== A0A024QYS2 Transmembrane 9 superfamily member in Homo sapiens ==

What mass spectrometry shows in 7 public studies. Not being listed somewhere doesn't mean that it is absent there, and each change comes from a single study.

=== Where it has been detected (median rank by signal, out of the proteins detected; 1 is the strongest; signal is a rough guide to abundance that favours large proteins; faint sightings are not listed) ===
- hTERT-BJ-5ta fibroblasts [no. 700 of 2300 (1 study)]
- liver microtissues [no. 830 of 1300 (1 study)]
- blood platelets [no. 1500 of 4100 (1 study)]
- coronary artery smooth muscle cells [no. 1400 of 3600 (2 studies, 1200 to 1600)]
- T2 cells [no. 1600 of 4700 (1 study)]

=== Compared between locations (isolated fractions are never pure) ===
- blood vessels vs alveoli [laser-microdissected formalin-fixed paraffin-embedded lung sections from people with idiopathic pulmonary fibrosis]: 3.8x higher (n=3)